== Carbohydrate sulfotransferase 10 (Chst10) in Mus musculus ==

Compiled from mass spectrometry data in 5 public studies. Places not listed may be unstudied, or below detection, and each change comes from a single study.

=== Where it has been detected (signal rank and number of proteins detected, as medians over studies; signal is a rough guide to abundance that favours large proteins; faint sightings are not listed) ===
- cerebrospinal fluid; #1200 of 1900 (1 study)
- astrocytes; #4200 of 6200 (1 study)
- primary neurons; #6200 of 9200 (1 study)

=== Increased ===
- B cells purified from lymph nodes of adult C57BL/6 mice | anti-CD40 + IL-4 (40 h) vs naive | 2.4× (n=3)
- subcutaneous white adipose tissue of male C57BL/6J mice | cold (5 °C) vs thermoneutral (30 °C), 3 weeks | 1.7× (n=5)

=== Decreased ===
- B cells purified from lymph nodes of adult C57BL/6 mice | anti-IgM + anti-CD40 + IL-4 (40 h) vs naive | quantified only in naive (n=3)
- B cells purified from lymph nodes of adult C57BL/6 mice | anti-IgM + IL-4 (40 h) vs naive | quantified only in naive (n=3)